Bos taurus Protein-glutamine gamma-glutamyltransferase 2 (TGM2)

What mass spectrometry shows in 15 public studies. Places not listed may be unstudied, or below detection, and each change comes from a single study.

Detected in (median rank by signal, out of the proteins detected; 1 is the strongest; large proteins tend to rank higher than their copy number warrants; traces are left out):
corpus luteum: rank 36 of 1700 (1 study)
rumen epithelium: rank 120 of 3000 (1 study)
cumulus cells: rank 240 of 2100 (1 study)
anterior pituitary: rank 640 of 3800 (1 study)
arcuate nucleus: rank 1000 of 4300 (1 study)
skeletal muscle: rank 560 of 940 (1 study)
MDBK cells (Bos taurus with Caprine alphaherpesvirus 1): rank 1100 of 3100 (1 study)
MDBK cells: rank 1100 of 3100 (1 study)
testis: rank 1600 of 4400 (1 study)
kidney: rank 1900 of 5200 (1 study)

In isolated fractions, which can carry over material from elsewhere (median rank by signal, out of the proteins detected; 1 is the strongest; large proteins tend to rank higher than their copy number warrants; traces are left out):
oviduct, decellularized extracellular matrix: rank 10 of 2500 (1 study)
ovarian medulla, decellularized extracellular matrix: rank 10 of 2200 (1 study)
endometrium, decellularized extracellular matrix: rank 10 of 1900 (1 study)
ovarian cortex, decellularized extracellular matrix: rank 13 of 1900 (1 study)
uterine fluid, extracellular vesicles: rank 240 of 1200 (1 study)
liver, membranes: rank 230 of 1000 (1 study)
heart, mitochondria: rank 980 of 3500 (1 study)

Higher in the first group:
conventional differentiation medium vs undifferentiated myoblasts in myoblast medium [primary bovine myoblast lines derived from skeletal muscle and expanded in culture]: 2x (n=2)

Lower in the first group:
estrous cycle day 8-12 vs day 5-7 [corpus luteum of German Fleckvieh dairy cows]: 2x (n=8)
heat inactivation after EV depletion vs no heat inactivation [small extracellular vesicles isolated by ultracentrifugation from foetal bovine serum]: 4x (n=3)